**Pectate lyase (LOC107886994) in Gossypium hirsutum**

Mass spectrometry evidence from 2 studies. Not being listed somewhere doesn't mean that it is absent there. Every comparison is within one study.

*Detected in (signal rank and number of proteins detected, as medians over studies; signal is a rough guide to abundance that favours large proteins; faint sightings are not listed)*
- mature pollen  #240 of 4400 (1 study)
- pollen  #440 of 810 (1 study)
- pollen, binucleate microspore stage  #2300 of 4500 (1 study)
- pollen, tetrad stage  #3100 of 4400 (1 study)